Ndufv3 – NADH dehydrogenase [ubiquinone] flavoprotein 3, mitochondrial, Cricetulus griseus [G3HLE5]

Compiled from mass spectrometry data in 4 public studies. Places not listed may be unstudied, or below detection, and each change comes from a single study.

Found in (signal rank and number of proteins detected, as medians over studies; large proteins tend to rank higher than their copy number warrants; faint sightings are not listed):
  CHO-K1GS cells — #320 of 4700 (1 study)
  CHO-K1 cells — #740 of 3700 (4 studies, 190 to 1500)

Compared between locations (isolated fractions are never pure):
  small extracellular vesicles vs soluble host cell protein, late death phase — Cricetulus griseus CHO-K1 cells — quantified only in HCP late death (n=2)